Akkermansia muciniphila Amuc_2118 Nitrilase/cyanide hydratase and apolipoprotein N-acyltransferase

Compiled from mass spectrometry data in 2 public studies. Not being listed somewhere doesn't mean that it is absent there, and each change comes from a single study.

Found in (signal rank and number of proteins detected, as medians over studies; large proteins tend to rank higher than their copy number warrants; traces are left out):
feces (Mus musculus with Bacteroides caecimuris with Akkermansia muciniphila): #2600 of 3900 (1 study)

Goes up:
feces of gnotobiotic mice colonized with Bacteroides caecimuris | added Akkermansia muciniphila vs Bacteroides caecimuris alone, in control mice | quantified only in wild type, +Akkermansia (n=6)

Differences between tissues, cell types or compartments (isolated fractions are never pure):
secreted fractions of Akkermansia muciniphila culture medium | extracellular vesicles vs EV-free supernatant | 7x lower (n=3)